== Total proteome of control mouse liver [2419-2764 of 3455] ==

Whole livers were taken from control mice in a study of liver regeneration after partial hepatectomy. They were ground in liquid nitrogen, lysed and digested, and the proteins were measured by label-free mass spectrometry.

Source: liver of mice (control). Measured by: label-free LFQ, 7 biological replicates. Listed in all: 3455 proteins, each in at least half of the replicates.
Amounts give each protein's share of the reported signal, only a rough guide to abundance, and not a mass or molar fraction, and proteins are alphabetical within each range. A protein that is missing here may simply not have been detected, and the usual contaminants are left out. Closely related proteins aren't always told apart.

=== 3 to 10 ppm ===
- Abcb10 – ATP-binding cassette sub-family B member 10, mitochondrial
- Abcf3 – ATP-binding cassette sub-family F member 3
- Abcg2 – Broad substrate specificity ATP-binding cassette transporter ABCG2
- Abhd16a – Phosphatidylserine lipase ABHD16A
- Abhd3 – Phospholipase ABHD3
- Ablim1 – Actin-binding LIM protein 1
- Acbd3 – Golgi resident protein GCP60
- Acot8 – Acyl-coenzyme A thioesterase 8
- Acox3 – Peroxisomal acyl-coenzyme A oxidase 3
- Acsl3 – Fatty acid CoA ligase Acsl3
- Acyp1 – Acylphosphatase-1
- Adpgk – ADP-dependent glucokinase
- Afmid – Kynurenine formamidase
- Agfg2 – Arf-GAP domain and FG repeat-containing protein 2
- Aip – AH receptor-interacting protein
- Akt1s1 – Proline-rich AKT1 substrate 1
- Alg2 – Alpha-1,3/1,6-mannosyltransferase ALG2
- Ankfy1 – Rabankyrin-5
- Anxa3 – Annexin A3
- Apol9a – Apol9a protein
- Appl1 – DCC-interacting protein 13-alpha
- Arhgap1 – Rho GTPase-activating protein 1
- Arhgef12 – Rho guanine nucleotide exchange factor 12
- Arpp19 – cAMP-regulated phosphoprotein 19
- Asrgl1 – Isoaspartyl peptidase/L-asparaginase
- Atp5if1 – ATPase inhibitor, mitochondrial
- Atp5pf – ATP synthase peripheral stalk subunit F6, mitochondrial
- Babam1 – BRISC and BRCA1-A complex member 1
- Babam2 – BRISC and BRCA1-A complex member 2
- Bag6 – Large proline-rich protein BAG6
- Bcas2 – Pre-mRNA-splicing factor SPF27
- Bche – Cholinesterase
- Bclaf1 – Bcl-2-associated transcription factor 1
- Bid – BH3-interacting domain death agonist
- Bin1 – Myc box-dependent-interacting protein 1
- Bola3 – BolA-like protein 3
- Brcc3 – Lys-63-specific deubiquitinase BRCC36
- Btd – Biotinidase
- C4bpa – C4b-binding protein
- Cabin1 – Calcineurin-binding protein cabin-1
- Cask – Peripheral plasma membrane protein CASK
- Casp3 – Caspase-3
- Casp7 – Caspase-7
- Ccar2 – Cell cycle and apoptosis regulator protein 2
- Ccdc93 – Coiled-coil domain-containing protein 93
- Cd163 – Scavenger receptor cysteine-rich type 1 protein M130
- Cept1 – Choline/ethanolaminephosphotransferase 1
- Chchd1 – Small ribosomal subunit protein mS37
- Chchd10 – CHCH domain-containing protein
- Chchd4 – Mitochondrial intermembrane space import and assembly protein 40
- Ciao1 – Probable cytosolic iron-sulfur protein assembly protein CIAO1
- Clcc1 – Chloride channel CLIC-like protein 1
- Cldn3 – Claudin-3
- Clip1 – CAP-Gly domain-containing linker protein 1
- Clpb – Mitochondrial disaggregase
- Cnn2 – Calponin-2
- Cnot9 – CCR4-NOT transcription complex subunit 9
- Coa6 – Cytochrome c oxidase assembly factor 6 homolog
- Colgalt1 – Procollagen galactosyltransferase 1
- Commd3 – COMM domain-containing protein 3
- Commd6 – COMM domain-containing protein 6
- Cops6 – COP9 signalosome complex subunit 6
- Cops8 – COP9 signalosome complex subunit 8
- Cpd – Carboxypeptidase D
- Cpn2 – Carboxypeptidase N subunit 2
- Cpne1 – Copine-1
- Cr1l – Complement component receptor 1-like protein
- Crybb3 – Beta-crystallin B3
- Ctnna2 – Catenin alpha-2
- Cuta – Protein CutA
- Cygb – Cytoglobin
- Cyp2c69 – Cytochrome P450, family 2, subfamily c, polypeptide 69
- Cyp4f13 – Cytochrome P450 CYP4F13
- Cyp7a1 – Cytochrome P450 7A1
- Dcakd – Dephospho-CoA kinase domain-containing protein
- Dctn4 – Dynactin subunit 4
- Ddx23 – Probable ATP-dependent RNA helicase DDX23
- Deptor – DEP domain-containing mTOR-interacting protein
- Dhodh – Dihydroorotate dehydrogenase (quinone), mitochondrial
- Dhrs7l – Dehydrogenase/reductase 7 like 1
- Dhx36 – ATP-dependent DNA/RNA helicase DHX36
- Dnajb4 – DnaJ homolog subfamily B member 4
- Dnajb6 – DnaJ homolog subfamily B member 6
- Dnajc25 – DnaJ homolog subfamily C member 25
- Dnajc7 – DnaJ homolog subfamily C member 7
- Dnajc8 – DnaJ homolog subfamily C member 8
- Dnph1 – 5-hydroxymethyl-dUMP N-hydrolase
- Dpy19l1 – Protein C-mannosyl-transferase DPY19L1
- Dpy30 – Protein dpy-30 homolog
- Drg2 – Developmentally-regulated GTP-binding protein 2
- Dsp – Desmoplakin
- Dtnb – Dystrobrevin beta
- Dynll1 – Dynein light chain 1, cytoplasmic
- Ecm1 – Extracellular matrix protein 1
- Efl1 – Elongation factor-like GTPase 1
- Ehd4 – EH domain-containing protein 4
- Eif2b1 – Translation initiation factor eIF2B subunit alpha
- Elmo3 – Engulfment and cell motility protein 3
- Emc10 – ER membrane protein complex subunit 10
- Emc2 – ER membrane protein complex subunit 2
- Emc7 – Endoplasmic reticulum membrane protein complex subunit 7
- Eml4 – Echinoderm microtubule-associated protein-like 4
- Epb41l5 – Band 4.1-like protein 5
- Erlin1 – Erlin-1
- Ermp1 – Endoplasmic reticulum metallopeptidase 1
- Esyt1 – Extended synaptotagmin-1
- Exoc1 – Exocyst complex component 1
- F9 – Coagulation factor IX
- Fam114a1 – Protein Noxp20
- Fam114a2 – Protein FAM114A2
- Fam234a – Protein FAM234A
- Fcgr2/Fcgr3 – Low affinity immunoglobulin gamma Fc region receptor II
- Fermt3 – Fermitin family homolog 3
- Fkbp15 – FK506-binding protein 15
- Fmo2 – Dimethylaniline monooxygenase [N-oxide-forming] 2
- Fmo4 – Dimethylaniline monooxygenase [N-oxide-forming] 4
- Fscn1 – Fascin
- Fxr1 – RNA-binding protein FXR1
- G6pdx – Glucose-6-phosphate 1-dehydrogenase X
- Gabarap – Gamma-aminobutyric acid receptor-associated protein
- Gba1 – Lysosomal acid glucosylceramidase
- Glb1 – Beta-galactosidase
- Golga5 – Golgin subfamily A member 5
- Golph3 – Golgi phosphoprotein 3
- Gopc – Golgi-associated PDZ and coiled-coil motif-containing protein
- Gosr1 – Golgi SNAP receptor complex member 1
- Grsf1 – G-rich sequence factor 1
- H1-1 – Histone H1.1
- HBB1 – Hemoglobin beta chain subunit
- Hbs1l – HBS1-like protein
- Hcfc1 – Host cell factor 1
- Hdgfl2 – Hepatoma-derived growth factor-related protein 2
- Hectd4 – HECT domain E3 ubiquitin protein ligase 4
- Herc4 – Probable E3 ubiquitin-protein ligase HERC4
- Hexb – Beta-hexosaminidase subunit beta
- Hint3 – Adenosine 5'-monophosphoramidase HINT3
- Hmgb2 – High mobility group protein B2
- Hmox1 – Heme oxygenase 1
- Hnrnpdl – Heterogeneous nuclear ribonucleoprotein D-like
- Ifi30 – Gamma-interferon-inducible lysosomal thiol reductase
- Ifih1 – Interferon-induced helicase C domain-containing protein 1
- Igfbp4 – Insulin-like growth factor-binding protein 4
- Ighv1-19 – Ig heavy chain V region AC38 205.12
- Ilf2 – Interleukin enhancer-binding factor 2
- Ilf3 – Interleukin enhancer-binding factor 3
- Insr – Insulin receptor
- Ipo4 – Importin-4
- Isoc2b – Isochorismatase domain-containing protein 2B
- Itga5 – Integrin alpha-5
- Itpr2 – Inositol 1,4,5-trisphosphate-gated calcium channel ITPR2
- Jchain – Immunoglobulin J chain
- Kcmf1 – E3 ubiquitin-protein ligase KCMF1
- Kpna1 – Importin subunit alpha-5
- Kpna2 – Importin subunit alpha-1
- Kpna4 – Importin subunit alpha-3
- Lamtor3 – Ragulator complex protein LAMTOR3
- Lamtor5 – Ragulator complex protein LAMTOR5
- Larp4 – La-related protein 4
- Lbr – Delta(14)-sterol reductase LBR
- Letmd1 – LETM1 domain-containing protein 1
- Lpcat3 – Lysophospholipid acyltransferase 5
- Lrba – Lipopolysaccharide-responsive and beige-like anchor protein
- Lsm4 – U6 snRNA-associated Sm-like protein LSm4
- Macf1 – Microtubule-actin cross-linking factor 1, isoforms 1/2/3/4
- Magoh/Magohb – Protein mago nashi homolog
- Man2b2 – Epididymis-specific alpha-mannosidase
- Manba – Beta-mannosidase
- Map2k3 – Dual specificity mitogen-activated protein kinase kinase 3
- Mapk14 – Mitogen-activated protein kinase 14
- Marcksl1 – MARCKS-related protein
- Mdp1 – Magnesium-dependent phosphatase 1
- Mesd – LRP chaperone MESD
- Mfn2 – Mitofusin-2
- Mipep – Mitochondrial intermediate peptidase
- Mmaa – Methylmalonic aciduria type A homolog, mitochondrial
- Mms19 – MMS19 nucleotide excision repair protein homolog
- Mob1a/Mob1b – MOB kinase activator 1A
- Mrpl13 – Large ribosomal subunit protein uL13m
- Mrpl17 – Large ribosomal subunit protein bL17m
- Mrpl2 – Large ribosomal subunit protein uL2m
- Mrpl28 – Large ribosomal subunit protein bL28m
- Mrpl45 – Large ribosomal subunit protein mL45
- Mrpl51 – Large ribosomal subunit protein mL51
- Mrpl58 – Large ribosomal subunit protein mL62
- Mrpl9 – Large ribosomal subunit protein bL9m
- Mrps11 – Small ribosomal subunit protein uS11m
- Mrps16 – Small ribosomal subunit protein bS16m
- Mrps25 – Small ribosomal subunit protein mS25
- Mrps28 – Small ribosomal subunit protein bS1m
- Mrps5 – Small ribosomal subunit protein uS5m
- Msr1 – Macrophage scavenger receptor types I and II
- Mtnd1 – NADH-ubiquinone oxidoreductase chain 1
- Mylk – Myosin light chain kinase, smooth muscle
- Myo15b – Myosin XVB
- Nae1 – NEDD8-activating enzyme E1 regulatory subunit
- Nap1l4 – Nucleosome assembly protein 1-like 4
- Nckap1 – Nck-associated protein 1
- Nde1 – Nuclear distribution protein nudE homolog 1
- Ndrg1 – Protein NDRG1
- Ndufaf1 – Complex I intermediate-associated protein 30, mitochondrial
- Ndufaf4 – NADH dehydrogenase [ubiquinone] 1 alpha subcomplex assembly factor 4
- Necap1 – Adaptin ear-binding coat-associated protein 1
- Nfia – Nuclear factor 1 A-type
- Nfu1 – NFU1 iron-sulfur cluster scaffold homolog, mitochondrial
- Nop10 – H/ACA ribonucleoprotein complex subunit 3
- Nop16 – Nucleolar protein 16
- Nptn – Neuroplastin
- Nt5c3a – Cytosolic 5'-nucleotidase 3A
- Nubpl – Iron-sulfur cluster transfer protein NUBPL
- Nudt16 – U8 snoRNA-decapping enzyme
- Nudt21 – Cleavage and polyadenylation specificity factor subunit 5
- Nudt9 – ADP-ribose pyrophosphatase, mitochondrial
- Nup155 – Nuclear pore complex protein Nup155
- Nup50 – Nuclear pore complex protein Nup50
- Ogt – UDP-N-acetylglucosamine--peptide N-acetylglucosaminyltransferase 110 kDa subunit
- Paip1 – Polyadenylate-binding protein-interacting protein 1
- Palmd – Palmdelphin
- Papss1 – Bifunctional 3'-phosphoadenosine 5'-phosphosulfate synthase 1
- Pex11a – Peroxisomal membrane protein 11A
- Pex11b – Peroxisomal membrane protein 11B
- Pex11g – Peroxisomal membrane protein 11C
- Pex6 – Peroxisomal ATPase PEX6
- Phf5a – PHD finger-like domain-containing protein 5A
- Phlda1 – Pleckstrin homology-like domain family A member 1
- Pin4 – Peptidyl-prolyl cis-trans isomerase NIMA-interacting 4
- Ppih – Peptidyl-prolyl cis-trans isomerase H
- Ppl – Periplakin
- Ppm1f – Protein phosphatase 1F
- Ppme1 – Protein phosphatase methylesterase 1
- Ppp1r11 – E3 ubiquitin-protein ligase PPP1R11
- Ppp2r2a – Serine/threonine-protein phosphatase 2A 55 kDa regulatory subunit B alpha isoform
- Ppp2r5d – Serine/threonine-protein phosphatase 2A 56 kDa regulatory subunit
- Ppp6r1 – Serine/threonine-protein phosphatase 6 regulatory subunit 1
- Prkab1 – 5'-AMP-activated protein kinase subunit beta-1
- Prpf4 – U4/U6 small nuclear ribonucleoprotein Prp4
- Prrc2c – Protein PRRC2C
- Prxl2b – Prostamide/prostaglandin F synthase
- Psmb9 – Proteasome subunit beta type-9
- Psme3 – Proteasome activator complex subunit 3
- Psmf1 – Proteasome inhibitor PI31 subunit
- Ptgs1 – Prostaglandin G/H synthase 1
- Ptpmt1 – Phosphatidylglycerophosphatase and protein-tyrosine phosphatase 1
- Ptprf – Receptor-type tyrosine-protein phosphatase F
- Rab35 – Ras-related protein Rab-35
- Rabggtb – Geranylgeranyl transferase type-2 subunit beta
- Rai14 – Ankycorbin
- Rap1gds1 – Rap1 GTPase-GDP dissociation stimulator 1
- Rbpms – RNA-binding protein with multiple splicing
- Rcc2 – Protein RCC2
- Rfk – Riboflavin kinase
- Rheb – GTP-binding protein Rheb
- Rhot1 – Mitochondrial Rho GTPase 1
- Rimoc1 – RAB7A-interacting MON1-CCZ1 complex subunit 1
- Rnf181 – E3 ubiquitin-protein ligase RNF181
- Rnf5 – E3 ubiquitin-protein ligase RNF5
- Rprd1b – Regulation of nuclear pre-mRNA domain-containing protein 1B
- Rras – Ras-related protein R-Ras
- Rufy3 – Protein RUFY3
- Sae1 – SUMO-activating enzyme subunit 1
- Sars2 – Serine--tRNA ligase, mitochondrial
- Sco2 – Protein SCO2 homolog, mitochondrial
- Scrib – Protein scribble homolog
- Sdsl – Serine dehydratase-like
- Sec16b – Protein transport protein Sec16B
- Sec24b – SEC24 homolog B, COPII coat complex component
- Serpina10 – Protein Z-dependent protease inhibitor
- Sf3b4 – Splicing factor 3B subunit 4
- Sf3b6 – Splicing factor 3B subunit 6
- Sh3bgrl3 – SH3 domain-binding glutamic acid-rich-like protein 3
- Sh3gl1 – Endophilin-A2
- Skic8 – Superkiller complex protein 8
- Slc16a7 – Monocarboxylate transporter 2
- Slc22a30 – Solute carrier family 22, member 30
- Slc25a23 – Mitochondrial adenyl nucleotide antiporter SLC25A23
- Slc27a4 – Long-chain fatty acid transport protein 4
- Slc29a1 – Equilibrative nucleoside transporter 1
- Slc4a4 – Electrogenic sodium bicarbonate cotransporter 1
- Slc6a13 – Sodium- and chloride-dependent GABA transporter 2
- Slmap – Sarcolemmal membrane-associated protein
- Smap1 – Stromal membrane-associated protein 1
- Smarcc2 – SWI/SNF complex subunit SMARCC2
- Smc1a – Structural maintenance of chromosomes protein 1A
- Smu1 – WD40 repeat-containing protein SMU1
- Snrnp40 – U5 small nuclear ribonucleoprotein 40 kDa protein
- Snrpa1 – U2 small nuclear ribonucleoprotein A'
- Snx12 – Sorting nexin-12
- Spart – Spartin
- Spg7 – Mitochondrial inner membrane m-AAA protease component paraplegin
- Sptb – Spectrin beta chain, erythrocytic
- Srp9 – Signal recognition particle 9 kDa protein
- Srrm1 – Serine/arginine repetitive matrix protein 1
- Srsf10 – Serine/arginine-rich splicing factor 10
- Srsf4 – Serine/arginine-rich splicing factor 4
- St3gal1 – CMP-N-acetylneuraminate-beta-galactosamide-alpha-2,3-sialyltransferase 1
- Steap3 – Metalloreductase STEAP3
- Stx7 – Syntaxin-7
- Sub1 – Activated RNA polymerase II transcriptional coactivator p15
- Sult2a1 – Sulfotransferase 2A1
- Sumo1 – Small ubiquitin-related modifier 1
- Sumo3 – Small ubiquitin-related modifier 3
- Surf1 – Surfeit locus protein 1
- Syvn1 – E3 ubiquitin-protein ligase synoviolin
- Tbc1d15 – TBC1 domain family member 15
- Tbrg4 – FAST kinase domain-containing protein 4
- Tex264 – Testis-expressed protein 264 homolog
- Tha1 – L-threonine aldolase
- Them4 – Acyl-coenzyme A thioesterase THEM4
- Timm17b – Mitochondrial import inner membrane translocase subunit Tim17-B
- Timm23 – Mitochondrial import inner membrane translocase subunit Tim23
- Tma7 – Translation machinery-associated protein 7
- Tmem11 – Transmembrane protein 11, mitochondrial
- Tmem135 – Transmembrane protein 135
- Tmem14c – Transmembrane protein 14C
- Tmem254 – Transmembrane protein 254
- Tmx2 – Thioredoxin-related transmembrane protein 2
- Tnnt3 – Troponin T, fast skeletal muscle
- Tom1 – Target of Myb1 membrane trafficking protein
- Top1 – DNA topoisomerase 1
- Tor1aip1 – Torsin-1A-interacting protein 1
- Tpk1 – Thiamine pyrophosphokinase 1
- Trank1 – TPR and ankyrin repeat-containing protein 1
- Trnt1 – CCA tRNA nucleotidyltransferase 1, mitochondrial
- Ttll12 – Tubulin--tyrosine ligase-like protein 12
- Txndc9 – Thioredoxin domain-containing protein 9
- Uap1 – UDP-N-acetylhexosamine pyrophosphorylase
- Uba52 – Ubiquitin-ribosomal protein eL40 fusion protein
- Ube2i – SUMO-conjugating enzyme UBC9
- Ube2z – Ubiquitin-conjugating enzyme E2 Z
- Ube3a – Ubiquitin-protein ligase E3A
- Ubqln2 – Ubiquilin-2
- Ufsp2 – Ufm1-specific protease 2
- Upp2 – Uridine phosphorylase 2
- Usp47 – Ubiquitin carboxyl-terminal hydrolase 47
- Vac14 – Protein VAC14 homolog
- Vmp1 – Vacuole membrane protein 1
- Vps25 – Vacuolar protein-sorting-associated protein 25
- Wasf2 – Actin-binding protein WASF2
- Xpnpep3 – Xaa-Pro aminopeptidase 3
- Xrn2 – 5'-3' exoribonuclease 2
- Yars2 – Tyrosine--tRNA ligase, mitochondrial
- Yif1a – Protein YIF1A
- Zbtb8os – Protein archease
- Zc3hav1 – Zinc finger CCCH-type antiviral protein 1
- Zcchc8 – Zinc finger CCHC domain-containing protein 8
- Zfpl1 – Zinc finger protein-like 1
- Zw10 – Centromere/kinetochore protein zw10 homolog